== Liver proteome of Oat heterozygous control mice [1-246 of 4691] ==

This is whole liver from mice heterozygous for a disrupted Oat gene, which served as controls in a study of ornithine aminotransferase deficiency. The enzyme sits in the mitochondrial matrix, where it links ornithine to glutamate and proline metabolism.

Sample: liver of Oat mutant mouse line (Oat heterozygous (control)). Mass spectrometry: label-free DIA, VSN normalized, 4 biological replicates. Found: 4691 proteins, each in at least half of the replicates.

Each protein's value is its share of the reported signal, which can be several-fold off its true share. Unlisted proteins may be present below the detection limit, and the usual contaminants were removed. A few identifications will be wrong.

gene,protein,amount (%)
Hmgcs2,"Hydroxymethylglutaryl-CoA synthase, mitochondrial",3.2
Cps1,"Carbamoyl-phosphate synthase [ammonia], mitochondrial",2.9
Glud1,"Glutamate dehydrogenase 1, mitochondrial",2.2
Fabp1,"Fatty acid-binding protein, liver",1.8
Atp5f1b,"ATP synthase F(1) complex catalytic subunit beta, mitochondrial",1.3
H4c1,Histone H4,1.3
Aldob,Fructose-bisphosphate aldolase B,1
Atp5f1a,"ATP synthase F(1) complex subunit alpha, mitochondrial",1
Pc,"Pyruvate carboxylase, mitochondrial",0.91
P4hb,Protein disulfide-isomerase,0.88
Bdh1,"D-beta-hydroxybutyrate dehydrogenase, mitochondrial",0.86
Hba,Hemoglobin subunit alpha,0.85
Ldha,L-lactate dehydrogenase A chain,0.84
Prdx1,Peroxiredoxin-1,0.79
Alb,Albumin,0.78
Hadhb,"Trifunctional enzyme subunit beta, mitochondrial",0.73
Bhmt,Betaine--homocysteine S-methyltransferase 1,0.7
Got2,"Aspartate aminotransferase, mitochondrial",0.66
Acaa2,"3-ketoacyl-CoA thiolase, mitochondrial",0.62
Hadha,"Trifunctional enzyme subunit alpha, mitochondrial",0.6
Acat1,"Acetyl-CoA acetyltransferase, mitochondrial",0.57
Cat,Catalase,0.55
Aldh2,"Aldehyde dehydrogenase, mitochondrial",0.55
Ahcy,Adenosylhomocysteinase,0.54
Hsp90b1,Endoplasmin,0.54
Otc,"Ornithine transcarbamylase, mitochondrial",0.53
Fbp1,"Fructose-1,6-bisphosphatase 1",0.5
Etfb,Electron transfer flavoprotein subunit beta,0.5
Hspa5,Endoplasmic reticulum chaperone BiP,0.5
Actb,"Actin, cytoplasmic 1",0.49
Pdia3,Protein disulfide-isomerase A3,0.47
Gapdh,Glyceraldehyde-3-phosphate dehydrogenase,0.46
Fabp5,Fatty acid-binding protein 5,0.46
Hspd1,"60 kDa heat shock protein, mitochondrial",0.46
Scp2,Sterol carrier protein 2,0.45
Acsl1,Long-chain-fatty-acid--CoA ligase 1,0.44
Sardh,"Sarcosine dehydrogenase, mitochondrial",0.44
Mat1a,S-adenosylmethionine synthase isoform type-1,0.43
Aldh1l1,Cytosolic 10-formyltetrahydrofolate dehydrogenase,0.43
Eef1a1,Elongation factor 1-alpha 1,0.39
Apoa1,Apolipoprotein A-I,0.36
Acadvl,"Very long-chain specific acyl-CoA dehydrogenase, mitochondrial",0.35
Hspa8,Heat shock cognate 71 kDa protein,0.35
Hpd,4-hydroxyphenylpyruvate dioxygenase,0.34
Dmgdh,"Dimethylglycine dehydrogenase, mitochondrial",0.34
Rps3,Small ribosomal subunit protein uS3,0.34
Hsp90ab1,Heat shock protein HSP 90-beta,0.34
Acadm,"Medium-chain specific acyl-CoA dehydrogenase, mitochondrial",0.34
Myh9,Myosin-9,0.33
Adh1,Alcohol dehydrogenase 1,0.33
Prdx6,Peroxiredoxin-6,0.33
Ppia,Peptidyl-prolyl cis-trans isomerase A,0.32
Cyp2d26,Cytochrome P450 2D26,0.32
Ass1,Argininosuccinate synthase,0.31
Ppib,Peptidyl-prolyl cis-trans isomerase B,0.31
Eef2,Elongation factor 2,0.3
Cltc,Clathrin heavy chain 1,0.29
Kyat3,Kynurenine--oxoglutarate transaminase 3,0.29
Fah,Fumarylacetoacetase,0.29
Mdh2,"Malate dehydrogenase, mitochondrial",0.29
Ephx2,Bifunctional epoxide hydrolase 2,0.29
Tkfc,Triokinase/FMN cyclase,0.29
Aldh6a1,"Methylmalonate-semialdehyde/malonate-semialdehyde dehydrogenase [acylating], mitochondrial",0.28
Mthfd1,"C-1-tetrahydrofolate synthase, cytoplasmic",0.27
Tst,Thiosulfate sulfurtransferase,0.27
Acadl,"Long-chain specific acyl-CoA dehydrogenase, mitochondrial",0.26
Aco2,"Aconitate hydratase, mitochondrial",0.26
Hspa9,"Stress-70 protein, mitochondrial",0.26
Agxt,Alanine--glyoxylate aminotransferase,0.25
Mttp,Microsomal triglyceride transfer protein large subunit,0.24
Slc27a2,Long-chain fatty acid transport protein 2,0.24
Hsd17b13,17-beta-hydroxysteroid dehydrogenase 13,0.24
Arg1,Arginase-1,0.24
Slc25a13,"Electrogenic aspartate/glutamate antiporter SLC25A13, mitochondrial",0.23
Rgn,Regucalcin,0.23
Sod1,Superoxide dismutase [Cu-Zn],0.23
Idh2,"Isocitrate dehydrogenase [NADP], mitochondrial",0.22
Ehhadh,Peroxisomal bifunctional enzyme,0.22
Sord,Sorbitol dehydrogenase,0.22
Mdh1,"Malate dehydrogenase, cytoplasmic",0.22
Rpl13,Large ribosomal subunit protein eL13,0.22
Vcp,Transitional endoplasmic reticulum ATPase,0.22
Grhpr,Glyoxylate reductase/hydroxypyruvate reductase,0.22
Hspe1,"10 kDa heat shock protein, mitochondrial",0.22
Calr,Calreticulin,0.22
Krt8,"Keratin, type II cytoskeletal 8",0.22
Acox1,Peroxisomal acyl-coenzyme A oxidase 1,0.22
Rpn1,Dolichyl-diphosphooligosaccharide--protein glycosyltransferase subunit 1,0.21
Aldh1b1,"Aldehyde dehydrogenase X, mitochondrial",0.21
Pdia4,Protein disulfide-isomerase A4,0.21
Aldoart1,Fructose-bisphosphate aldolase,0.21
Pah,Phenylalanine-4-hydroxylase,0.21
Uroc1,Urocanate hydratase,0.21
Hsd17b4,Peroxisomal multifunctional enzyme type 2,0.2
Etfa,"Electron transfer flavoprotein subunit alpha, mitochondrial",0.2
Pgm1,Phosphoglucomutase-1,0.2
Uox,Uricase,0.2
Cyb5a,Cytochrome b5,0.2
Uqcrc1,"Cytochrome b-c1 complex subunit 1, mitochondrial",0.2
Eno1,Alpha-enolase,0.2
Maob,Amine oxidase [flavin-containing] B,0.2
Decr1,"2,4-dienoyl-CoA reductase [(3E)-enoyl-CoA-producing], mitochondrial",0.19
Acads,"Short-chain specific acyl-CoA dehydrogenase, mitochondrial",0.19
Aadac,Arylacetamide deacetylase,0.19
Mgst1,Microsomal glutathione S-transferase 1,0.19
Hsd11b1,11-beta-hydroxysteroid dehydrogenase 1,0.19
H2bc7,Histone H2B type 1-F/J/L,0.19
Rack1,Small ribosomal subunit protein RACK1,0.19
Ces1d,Carboxylesterase 1D,0.18
Apoe,Apolipoprotein E,0.18
Rdh7,Retinol dehydrogenase 7,0.18
Gstm1,Glutathione S-transferase Mu 1,0.18
Rrbp1,Ribosome-binding protein 1,0.18
Pgk1,Phosphoglycerate kinase 1,0.18
Phb1,Prohibitin 1,0.18
Snd1,Staphylococcal nuclease domain-containing protein 1,0.18
Asl,Argininosuccinate lyase,0.17
Trap1,"Heat shock protein 75 kDa, mitochondrial",0.17
Rida,2-iminobutanoate/2-iminopropanoate deaminase,0.17
Hbb-bs,Beta-globin,0.17
Rpl4,Large ribosomal subunit protein uL4,0.17
Rpl6,Large ribosomal subunit protein eL6,0.17
C3,Complement C3,0.17
Phb2,Prohibitin-2,0.17
Ganab,Neutral alpha-glucosidase AB,0.17
Pdia6,Protein disulfide-isomerase A6,0.17
Anxa6,Annexin A6,0.16
Mtco2,Cytochrome c oxidase subunit 2,0.16
Gpd1,"Glycerol-3-phosphate dehydrogenase [NAD(+)], cytoplasmic",0.16
Acta2,"Actin, aortic smooth muscle",0.16
Hnrnpa2b1,Heterogeneous nuclear ribonucleoproteins A2/B1,0.16
Hdlbp,Vigilin,0.15
Etfdh,"Electron transfer flavoprotein-ubiquinone oxidoreductase, mitochondrial",0.15
Rps9,Small ribosomal subunit protein uS4,0.15
Atp5f1c,"ATP synthase F(1) complex subunit gamma, mitochondrial",0.15
Aifm1,"Apoptosis-inducing factor 1, mitochondrial",0.15
Suclg2,"Succinate--CoA ligase [GDP-forming] subunit beta, mitochondrial",0.15
Rps18,Small ribosomal subunit protein uS13,0.15
Cpt1a,"Carnitine O-palmitoyltransferase 1, liver isoform",0.15
Aldh4a1,"Delta-1-pyrroline-5-carboxylate dehydrogenase, mitochondrial",0.15
Ppa1,Inorganic pyrophosphatase,0.14
Rps16,Small ribosomal subunit protein uS9,0.14
Slc25a5,ADP/ATP translocase 2,0.14
Uqcrc2,"Cytochrome b-c1 complex subunit 2, mitochondrial",0.14
Por,NADPH--cytochrome P450 reductase,0.14
Ddt,D-dopachrome decarboxylase,0.14
Ca3,Carbonic anhydrase 3,0.13
Idh1,Isocitrate dehydrogenase [NADP] cytoplasmic,0.13
Galk1,Galactokinase,0.13
Aldh8a1,2-aminomuconic semialdehyde dehydrogenase,0.13
Gpx1,Glutathione peroxidase 1,0.13
Rps14,Small ribosomal subunit protein uS11,0.13
Krt18,"Keratin, type I cytoskeletal 18",0.12
Rpsa,Small ribosomal subunit protein uS2,0.12
Hnrnpk,Heterogeneous nuclear ribonucleoprotein K,0.12
Pygl,"Glycogen phosphorylase, liver form",0.12
Hsp90aa1,Heat shock protein HSP 90-alpha,0.12
Sdha,"Succinate dehydrogenase [ubiquinone] flavoprotein subunit, mitochondrial",0.12
Hsd17b2,Estradiol 17-beta-dehydrogenase 2,0.12
Rps8,Small ribosomal subunit protein eS8,0.12
Anxa5,Annexin A5,0.12
Got1,"Aspartate aminotransferase, cytoplasmic",0.12
Acaa1a,"3-ketoacyl-CoA thiolase A, peroxisomal",0.12
Rpl7a,Large ribosomal subunit protein eL8,0.12
Vim,Vimentin,0.12
H3-5,Histone H3.3C,0.12
Gstz1,Maleylacetoacetate isomerase,0.12
Aldh7a1,Alpha-aminoadipic semialdehyde dehydrogenase,0.12
Ugt1a1,UDP-glucuronosyltransferase 1A1,0.12
Ftcd,Formimidoyltransferase-cyclodeaminase,0.12
Echs1,"Enoyl-CoA hydratase, mitochondrial",0.11
Acsm1,"Acyl-coenzyme A synthetase ACSM1, mitochondrial",0.11
Ehd4,EH domain-containing protein 4,0.11
Hao1,2-Hydroxyacid oxidase 1,0.11
Rpl27a,Large ribosomal subunit protein uL15,0.11
Eci1,"Enoyl-CoA delta isomerase 1, mitochondrial",0.11
Iqgap2,Ras GTPase-activating-like protein IQGAP2,0.11
Pon1,Serum paraoxonase/arylesterase 1,0.11
Rpl7,Large ribosomal subunit protein uL30,0.11
Sptan1,"Spectrin alpha chain, non-erythrocytic 1",0.11
Vdac1,Non-selective voltage-gated ion channel VDAC1,0.11
Hbb-b2,Hemoglobin subunit beta-2,0.11
Uba1,Ubiquitin-like modifier-activating enzyme 1,0.11
Rpl18,Large ribosomal subunit protein eL18,0.11
Rpn2,Dolichyl-diphosphooligosaccharide--protein glycosyltransferase subunit 2,0.11
Ugp2,UTP--glucose-1-phosphate uridylyltransferase,0.11
Nit2,Omega-amidase NIT2,0.11
Cct8,T-complex protein 1 subunit theta,0.11
Amacr,Alpha-methylacyl-CoA racemase,0.11
Atp1a1,Sodium/potassium-transporting ATPase subunit alpha-1,0.11
Rps6,Small ribosomal subunit protein eS6,0.11
Gm4952,Glycine N-acyltransferase-like protein,0.11
Haao,"3-hydroxyanthranilate 3,4-dioxygenase",0.11
Ndufs1,"NADH-ubiquinone oxidoreductase 75 kDa subunit, mitochondrial",0.1
Pfn1,Profilin-1,0.1
Vwa8,von Willebrand factor A domain-containing protein 8,0.1
Eef1g,Elongation factor 1-gamma,0.1
Hadh,"Hydroxyacyl-coenzyme A dehydrogenase, mitochondrial",0.1
Pck1,"Phosphoenolpyruvate carboxykinase, cytosolic [GTP]",0.1
Rps27a,Ubiquitin-ribosomal protein eS31 fusion protein,0.1
Cyb5r3,NADH-cytochrome b5 reductase 3,0.1
Cbr1,Carbonyl reductase [NADPH] 1,0.1
Atp5po,"ATP synthase peripheral stalk subunit OSCP, mitochondrial",0.1
Hgd,"Homogentisate 1,2-dioxygenase",0.1
Ncl,Nucleolin,0.1
Pcbd1,Pterin-4-alpha-carbinolamine dehydratase,0.1
Crot,Peroxisomal carnitine O-octanoyltransferase,0.1
Bphl,Serine hydrolase BPHL,0.1
Bckdha,"2-oxoisovalerate dehydrogenase subunit alpha, mitochondrial",0.1
Fh,"Fumarate hydratase, mitochondrial",0.1
Ces3a,Carboxylesterase 3A,0.099
Lap3,Cytosol aminopeptidase,0.098
Sult1a1,Sulfotransferase 1A1,0.097
Psme1,Proteasome activator complex subunit 1,0.097
Aco1,Cytoplasmic aconitate hydratase,0.096
Rab15,Ras-related protein Rab-15,0.096
Cyp2e1,Cytochrome P450 2E1,0.096
Aldh9a1,4-trimethylaminobutyraldehyde dehydrogenase,0.096
Hoga1,"4-hydroxy-2-oxoglutarate aldolase, mitochondrial",0.095
Gdi2,Rab GDP dissociation inhibitor beta,0.095
Ces2e,Pyrethroid hydrolase Ces2e,0.095
Gnmt,Glycine N-methyltransferase,0.095
Tufm,"Elongation factor Tu, mitochondrial",0.094
Txn,Thioredoxin,0.094
Ivd,"Isovaleryl-CoA dehydrogenase, mitochondrial",0.094
Cpt2,"Carnitine O-palmitoyltransferase 2, mitochondrial",0.093
Fmo1,Flavin-containing monooxygenase 1,0.093
Rpl14,Large ribosomal subunit protein eL14,0.093
Pcca,"Propionyl-CoA carboxylase alpha chain, mitochondrial",0.093
Ndufa4,Cytochrome c oxidase subunit NDUFA4,0.092
Ddost,Dolichyl-diphosphooligosaccharide--protein glycosyltransferase 48 kDa subunit,0.091
Pgrmc1,Membrane-associated progesterone receptor component 1,0.09
Sec14l2,SEC14-like protein 2,0.09
Rps13,Small ribosomal subunit protein uS15,0.09
Gulo,L-gulonolactone oxidase,0.09
Slc25a3,Solute carrier family 25 member 3,0.09
Canx,Calnexin,0.089
Acsl5,Long-chain-fatty-acid--CoA ligase 5,0.089
Csad,Cysteine sulfinic acid decarboxylase,0.088
Rps15a,Small ribosomal subunit protein uS8,0.088
Pklr,Pyruvate kinase PKLR,0.088
Papss2,Bifunctional 3'-phosphoadenosine 5'-phosphosulfate synthase 2,0.088
Rpl27,Large ribosomal subunit protein eL27,0.087
Pecr,Peroxisomal trans-2-enoyl-CoA reductase,0.087
Mtarc2,Mitochondrial amidoxime reducing component 2,0.086
Sptbn1,"Spectrin beta chain, non-erythrocytic 1",0.086

Hmgcs2 and Bdh1 are both among the most abundant proteins, which points to active ketogenesis. Urea cycle enzymes (Cps1, Otc) and fatty acid oxidation enzymes (Hadha, Hadhb, Acaa2, Acadm) are also near the top. Hemoglobin reflects blood in the tissue, while albumin is made by hepatocytes.